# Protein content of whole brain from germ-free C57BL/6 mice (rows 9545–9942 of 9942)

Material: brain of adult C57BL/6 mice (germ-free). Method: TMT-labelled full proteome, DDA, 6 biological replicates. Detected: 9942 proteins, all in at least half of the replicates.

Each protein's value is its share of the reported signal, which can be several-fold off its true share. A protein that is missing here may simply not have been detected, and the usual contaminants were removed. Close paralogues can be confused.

9545. Ubxn10: 0.65 ppm
9546. Rnf26: 0.65 ppm
9547. Znrf2: 0.65 ppm
9548. Relt: 0.65 ppm
9549. Samd5: 0.65 ppm
9550. Proser1: 0.65 ppm
9551. Ebf3: 0.65 ppm
9552. Slc35e2a: 0.64 ppm
9553. Gstm3: 0.64 ppm
9554. Gzmb: 0.64 ppm
9555. Tep1: 0.64 ppm
9556. Stk16: 0.64 ppm
9557. Cln3: 0.64 ppm
9558. Syt14: 0.64 ppm
9559. Actg2: 0.64 ppm
9560. Znf740: 0.64 ppm
9561. Gm32742: 0.64 ppm
9562. Slc9a3: 0.64 ppm
9563. Ufsp1: 0.63 ppm
9564. Unc93b1: 0.63 ppm
9565. Odad4: 0.63 ppm
9566. Wsb2: 0.63 ppm
9567. Vangl1: 0.63 ppm
9568. Yeats2: 0.62 ppm
9569. Psen2: 0.62 ppm
9570. Tox4: 0.62 ppm
9571. Tnfaip1: 0.62 ppm
9572. Prr15: 0.62 ppm
9573. Usp28: 0.62 ppm
9574. Nr4a2: 0.61 ppm
9575. Nr4a1: 0.61 ppm
9576. Sting1: 0.61 ppm
9577. Btrc: 0.61 ppm
9578. Nkapd1: 0.61 ppm
9579. Tpsb2: 0.61 ppm
9580. Nsun7: 0.61 ppm
9581. Rasa4: 0.61 ppm
9582. Fam53b: 0.61 ppm
9583. Mospd3: 0.61 ppm
9584. Erg: 0.6 ppm
9585. Znf445: 0.6 ppm
9586. Chst15: 0.6 ppm
9587. Nup42: 0.6 ppm
9588. Tap1: 0.6 ppm
9589. Ubox5: 0.6 ppm
9590. Rarres2: 0.6 ppm
9591. Slco2b1: 0.6 ppm
9592. Tmem231: 0.6 ppm
9593. Nin: 0.59 ppm
9594. Megf6: 0.59 ppm
9595. Zfp358: 0.59 ppm
9596. Ankrd35: 0.59 ppm
9597. Gypc: 0.59 ppm
9598. Svs6: 0.59 ppm
9599. Neurod2: 0.58 ppm
9600. Acacb: 0.58 ppm
9601. Ranbp17: 0.58 ppm
9602. B3GNT2: 0.58 ppm
9603. Cep350: 0.58 ppm
9604. Tbxas1: 0.58 ppm
9605. Lrrc28: 0.58 ppm
9606. Zfp9: 0.58 ppm
9607. Ccnl1: 0.58 ppm
9608. Cd70: 0.58 ppm
9609. Myom2: 0.58 ppm
9610. Dnaaf11: 0.57 ppm
9611. Znhit2: 0.57 ppm
9612. Mfsd3: 0.57 ppm
9613. Gpr176: 0.57 ppm
9614. Q8BWG4 (Uncharacterized protein KIAA1755 homolog): 0.57 ppm
9615. Pwwp2a: 0.57 ppm
9616. B4galt4: 0.57 ppm
9617. Atad2: 0.57 ppm
9618. Elmo3: 0.56 ppm
9619. Ifi35: 0.56 ppm
9620. Mospd1: 0.56 ppm
9621. Acd: 0.56 ppm
9622. Slc39a4: 0.56 ppm
9623. Pkp3: 0.55 ppm
9624. Hmgxb3: 0.55 ppm
9625. Tprkb: 0.55 ppm
9626. Lbhd2: 0.55 ppm
9627. Cnot8: 0.55 ppm
9628. Fras1: 0.55 ppm
9629. C1galt1c1: 0.54 ppm
9630. Rgs4: 0.54 ppm
9631. Edem2: 0.54 ppm
9632. Tek: 0.54 ppm
9633. Nthl1: 0.54 ppm
9634. Tcn2: 0.54 ppm
9635. Mzt1: 0.54 ppm
9636. Llgl2: 0.54 ppm
9637. Abt1: 0.54 ppm
9638. Adgra3: 0.54 ppm
9639. Lrp12: 0.54 ppm
9640. Ercc6: 0.54 ppm
9641. Gpr68: 0.54 ppm
9642. Rere: 0.53 ppm
9643. Zfta: 0.53 ppm
9644. Furin: 0.53 ppm
9645. Slc19a2: 0.53 ppm
9646. Aloxe3: 0.53 ppm
9647. Ercc8: 0.53 ppm
9648. Stap2: 0.53 ppm
9649. Mpo: 0.53 ppm
9650. Dtx2: 0.53 ppm
9651. Ugt2b1: 0.52 ppm
9652. Ggnbp2: 0.52 ppm
9653. Fam13b: 0.52 ppm
9654. Scmh1: 0.52 ppm
9655. Zcchc2: 0.52 ppm
9656. Lhfpl4: 0.52 ppm
9657. Grik1: 0.52 ppm
9658. Fndc9: 0.52 ppm
9659. Rccd1: 0.52 ppm
9660. Arhgef5: 0.52 ppm
9661. Lpl: 0.52 ppm
9662. Q5EBG8 (Uncharacterized protein C1orf50 homolog): 0.51 ppm
9663. Zzz3: 0.51 ppm
9664. Per1: 0.51 ppm
9665. Ror2: 0.5 ppm
9666. Glyatl3: 0.5 ppm
9667. Fastkd1: 0.5 ppm
9668. Tmem161a: 0.5 ppm
9669. Abraxas1: 0.5 ppm
9670. Dusp8: 0.5 ppm
9671. Thsd4: 0.5 ppm
9672. Rhbdl1: 0.5 ppm
9673. Abhd5: 0.5 ppm
9674. 2200002D01Rik: 0.5 ppm
9675. Lsm5: 0.5 ppm
9676. Vwc2: 0.49 ppm
9677. Crcp: 0.49 ppm
9678. Itga9: 0.49 ppm
9679. Cd83: 0.49 ppm
9680. Malt1: 0.49 ppm
9681. Poc1a: 0.49 ppm
9682. Setd1b: 0.49 ppm
9683. Nfatc2ip: 0.49 ppm
9684. P01675 (Ig kappa chain V-VI region XRPC 44): 0.48 ppm
9685. Prkd3: 0.48 ppm
9686. Rcor2: 0.48 ppm
9687. Lrrc25: 0.48 ppm
9688. Topaz1: 0.48 ppm
9689. Mex3c: 0.48 ppm
9690. Entrep1: 0.47 ppm
9691. Sva: 0.47 ppm
9692. Hsd17b13: 0.47 ppm
9693. Wbp1l: 0.47 ppm
9694. Xylt1: 0.47 ppm
9695. Bcor: 0.47 ppm
9696. Gpr161: 0.47 ppm
9697. AI854703: 0.47 ppm
9698. Lsm1: 0.47 ppm
9699. Kif17: 0.46 ppm
9700. Mllt6: 0.46 ppm
9701. Mamld1: 0.46 ppm
9702. Dmgdh: 0.46 ppm
9703. Tie1: 0.45 ppm
9704. Samd12: 0.45 ppm
9705. Hmcn1: 0.45 ppm
9706. Rex1bd: 0.45 ppm
9707. Mcm7: 0.45 ppm
9708. Pkib: 0.45 ppm
9709. Itgb4: 0.45 ppm
9710. Znf474: 0.44 ppm
9711. Msl3b: 0.44 ppm
9712. Polr1e: 0.44 ppm
9713. Cep164: 0.44 ppm
9714. Mfsd9: 0.44 ppm
9715. Ttf2: 0.44 ppm
9716. Adamts1: 0.44 ppm
9717. Tnip2: 0.44 ppm
9718. Dynlrb2: 0.44 ppm
9719. Gpank1: 0.44 ppm
9720. Ifi204: 0.43 ppm
9721. Pdha2: 0.43 ppm
9722. Tcf12: 0.43 ppm
9723. Trpv4: 0.43 ppm
9724. Znf691: 0.43 ppm
9725. Rsph3a: 0.43 ppm
9726. Dhrsx: 0.43 ppm
9727. Zfp788: 0.43 ppm
9728. Fam124a: 0.43 ppm
9729. Znf511: 0.43 ppm
9730. Zscan2: 0.42 ppm
9731. Tuba1a: 0.42 ppm
9732. Snapc4: 0.42 ppm
9733. Cyp1a2: 0.42 ppm
9734. Col5a2: 0.41 ppm
9735. Eurl: 0.41 ppm
9736. Tchp: 0.41 ppm
9737. Supt20h: 0.41 ppm
9738. Dhrs3: 0.41 ppm
9739. Trpc1: 0.41 ppm
9740. Mpzl1: 0.41 ppm
9741. Med21: 0.4 ppm
9742. Pcdhb1: 0.4 ppm
9743. Rlim: 0.4 ppm
9744. Rgcc: 0.4 ppm
9745. Wnt7b: 0.4 ppm
9746. Kbtbd8: 0.4 ppm
9747. Letm2: 0.4 ppm
9748. Tp53: 0.4 ppm
9749. Cracr2b: 0.39 ppm
9750. Myt1: 0.39 ppm
9751. Dus1l: 0.39 ppm
9752. Pstk: 0.39 ppm
9753. Tfpt: 0.39 ppm
9754. Shisa3: 0.39 ppm
9755. Tysnd1: 0.39 ppm
9756. Slc35b2: 0.39 ppm
9757. Hdac10: 0.39 ppm
9758. Prkch: 0.39 ppm
9759. Gbp5: 0.39 ppm
9760. Zfhx2: 0.38 ppm
9761. Pole4: 0.38 ppm
9762. Bcl2: 0.38 ppm
9763. Zfp998: 0.38 ppm
9764. Znf526: 0.38 ppm
9765. Pcdhb19: 0.38 ppm
9766. Tnnc2: 0.37 ppm
9767. Wscd1: 0.37 ppm
9768. E9Q0B3 (Uncharacterized membrane protein C3orf80 homolog): 0.37 ppm
9769. Marchf8: 0.37 ppm
9770. Pias2: 0.37 ppm
9771. Znf276: 0.37 ppm
9772. Rab32: 0.37 ppm
9773. Klhl14: 0.37 ppm
9774. Tmtc2: 0.37 ppm
9775. Mzt2: 0.37 ppm
9776. Jag1: 0.36 ppm
9777. Casp6: 0.36 ppm
9778. Parp14: 0.36 ppm
9779. Pou3f3: 0.36 ppm
9780. Lig1: 0.36 ppm
9781. Tnxb: 0.36 ppm
9782. Zkscan8: 0.36 ppm
9783. St6gal2: 0.36 ppm
9784. AI182371: 0.36 ppm
9785. Crh: 0.36 ppm
9786. Sufu: 0.36 ppm
9787. Airim: 0.35 ppm
9788. Adam19: 0.35 ppm
9789. Prim1: 0.35 ppm
9790. Plekhh2: 0.35 ppm
9791. Fam131a: 0.35 ppm
9792. Tmc6: 0.35 ppm
9793. Bloc1s3: 0.34 ppm
9794. S100pbp: 0.34 ppm
9795. Gcfc2: 0.34 ppm
9796. Rnf41: 0.34 ppm
9797. Shc4: 0.34 ppm
9798. Pcgf6: 0.34 ppm
9799. Traf2: 0.34 ppm
9800. Gm11562: 0.33 ppm
9801. Kdm4a: 0.33 ppm
9802. Mypn: 0.33 ppm
9803. Pgcka1: 0.33 ppm
9804. Nktr: 0.33 ppm
9805. Trim44: 0.33 ppm
9806. Orc5: 0.33 ppm
9807. Npas1: 0.33 ppm
9808. Sh2b3: 0.32 ppm
9809. Pbx2: 0.32 ppm
9810. Smoc2: 0.32 ppm
9811. Myo1g: 0.32 ppm
9812. Dhx34: 0.32 ppm
9813. Tigd2: 0.32 ppm
9814. Foxp2: 0.31 ppm
9815. Mypop: 0.31 ppm
9816. Trpc7: 0.31 ppm
9817. Ipmk: 0.31 ppm
9818. Galnt9: 0.31 ppm
9819. Trim47: 0.31 ppm
9820. Ddx49: 0.31 ppm
9821. Rcc1l: 0.3 ppm
9822. Hal: 0.3 ppm
9823. Igf2bp2: 0.3 ppm
9824. Bahd1: 0.3 ppm
9825. Uimc1: 0.3 ppm
9826. Asb7: 0.29 ppm
9827. Dcbld2: 0.29 ppm
9828. Def6: 0.29 ppm
9829. 4933403O08Rik: 0.29 ppm
9830. Efhb: 0.29 ppm
9831. Igkv9-124: 0.29 ppm
9832. Klhl17: 0.29 ppm
9833. Pwwp3b: 0.28 ppm
9834. Ammecr1l: 0.28 ppm
9835. Axin2: 0.28 ppm
9836. Pwwp4d: 0.28 ppm
9837. Abcb11: 0.28 ppm
9838. Fam241a: 0.27 ppm
9839. Atf6b: 0.27 ppm
9840. Akirin2: 0.27 ppm
9841. Aar2: 0.27 ppm
9842. Ino80c: 0.27 ppm
9843. Zcchc4: 0.26 ppm
9844. Zfp646: 0.26 ppm
9845. Sh3bgr: 0.26 ppm
9846. Upf3a: 0.26 ppm
9847. Hydin: 0.26 ppm
9848. Mybpc2: 0.26 ppm
9849. Cyp2c40: 0.26 ppm
9850. Pnpla2: 0.25 ppm
9851. Rfx7: 0.25 ppm
9852. Hbegf: 0.25 ppm
9853. Phc1: 0.25 ppm
9854. Zfp169: 0.25 ppm
9855. Meltf: 0.25 ppm
9856. Znf329: 0.25 ppm
9857. Gm7694: 0.24 ppm
9858. Mcub: 0.24 ppm
9859. Glb1l: 0.24 ppm
9860. Zfp3: 0.24 ppm
9861. Ces1f: 0.24 ppm
9862. Il10rb: 0.24 ppm
9863. Gimap8: 0.23 ppm
9864. Hps5: 0.23 ppm
9865. Tnrc18: 0.23 ppm
9866. Sema3f: 0.22 ppm
9867. Chst8: 0.22 ppm
9868. Srebf1: 0.22 ppm
9869. Tsen54: 0.22 ppm
9870. Csgalnact2: 0.22 ppm
9871. Cux2: 0.21 ppm
9872. Rflnb: 0.21 ppm
9873. Ppp1r14b: 0.21 ppm
9874. Arhgap30: 0.21 ppm
9875. Ptprb: 0.21 ppm
9876. Tspan33: 0.21 ppm
9877. Tmem44: 0.21 ppm
9878. Aebp1: 0.21 ppm
9879. Zfhx3: 0.21 ppm
9880. Zmynd10: 0.21 ppm
9881. Unc13d: 0.21 ppm
9882. Tceanc2: 0.21 ppm
9883. Otud1: 0.21 ppm
9884. Shroom3: 0.21 ppm
9885. Dolk: 0.2 ppm
9886. Yaf2: 0.2 ppm
9887. Rnf19a: 0.2 ppm
9888. Dnah5: 0.19 ppm
9889. Scnm1: 0.19 ppm
9890. Plekha8: 0.19 ppm
9891. Topors: 0.19 ppm
9892. Peds1: 0.18 ppm
9893. Rbm43: 0.18 ppm
9894. Pik3ap1: 0.18 ppm
9895. Cradd: 0.18 ppm
9896. Pdzrn4: 0.18 ppm
9897. Ccdc28b: 0.18 ppm
9898. Plk4: 0.17 ppm
9899. Als2cl: 0.17 ppm
9900. F13b: 0.17 ppm
9901. Evc: 0.17 ppm
9902. Ankrd10: 0.16 ppm
9903. Dyrk2: 0.16 ppm
9904. Gramd2a: 0.16 ppm
9905. Ino80e: 0.16 ppm
9906. Mplkip: 0.16 ppm
9907. Tceal8: 0.16 ppm
9908. Muc5b: 0.16 ppm
9909. P01843 (Ig lambda-1 chain C region): 0.15 ppm
9910. Gimap4: 0.15 ppm
9911. Adamtsl5: 0.15 ppm
9912. Crem: 0.15 ppm
9913. Shisa2: 0.14 ppm
9914. Klhl4: 0.14 ppm
9915. Cmtm3: 0.14 ppm
9916. Lnx1: 0.14 ppm
9917. Rilpl2: 0.14 ppm
9918. Gemin2: 0.14 ppm
9919. Cracr2a: 0.13 ppm
9920. Eva1c: 0.13 ppm
9921. Cep162: 0.13 ppm
9922. Cyp2e1: 0.13 ppm
9923. Fzr1: 0.13 ppm
9924. Abhd14a: 0.13 ppm
9925. Ncapg2: 0.12 ppm
9926. Asxl1: 0.12 ppm
9927. Ccdc61: 0.11 ppm
9928. Lurap1l: 0.11 ppm
9929. Card9: 0.11 ppm
9930. Zfp11: 0.1 ppm
9931. Redic1: 0.1 ppm
9932. Usp42: 0.097 ppm
9933. Rplp1: 0.096 ppm
9934. Prss23: 0.092 ppm
9935. Adgra2: 0.091 ppm
9936. Chi3l1: 0.09 ppm
9937. Bpifa1: 0.09 ppm
9938. Disp3: 0.089 ppm
9939. Kctd7: 0.088 ppm
9940. Anks6: 0.086 ppm
9941. Ncf4: 0.085 ppm
9942. Aox2: 0.027 ppm